Oligouridylate-binding protein 1A (UBP1A) in Arabidopsis thaliana

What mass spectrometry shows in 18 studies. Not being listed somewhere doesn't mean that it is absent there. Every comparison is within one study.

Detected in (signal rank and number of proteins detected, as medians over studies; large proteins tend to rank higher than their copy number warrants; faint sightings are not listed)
embryo: rank 890 of 1900 (1 study)
mature pollen: rank 1700 of 3700 (1 study)
seedling: rank 2700 of 6000 (6 studies, 690 to 4700)
root: rank 2500 of 4800 (3 studies, 1600 to 3300)
leaf epidermis: rank 2300 of 3700 (1 study)
whole plant: rank 4600 of 8300 (2 studies, 2200 to 6900)
seed: rank 5200 of 7800 (1 study)

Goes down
Arabidopsis thaliana Col-0 plants; nitrogen starvation vs control with nitrogen: 4.5× (n=4)
Arabidopsis thaliana plants; nitrogen starvation vs control with nitrogen, in atg7 knockout: 7.7× (n=4)

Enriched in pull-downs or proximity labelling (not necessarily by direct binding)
oligo(dT) RNA interactome capture pull-downs from leaves of mature Arabidopsis thaliana Col-0 plants; UV crosslinked vs non-crosslinked oligo(dT) capture: quantified only in UV crosslinked (n=4)
streptavidin pull-downs from roots of Arabidopsis thaliana seedlings fed biotin; CASP1-TurboID vs plasma membrane TurboID (SYP122): 28× (n=3)
AtGRP7 RNA-bait pull-downs from nuclear protein extract of Arabidopsis thaliana seedlings vs empty-bead pull-downs from nuclear protein extract of Arabidopsis thaliana seedlings; AtGRP7 RNA bait pull-down vs empty beads: quantified only in AtGRP7 RNA bait (n=4)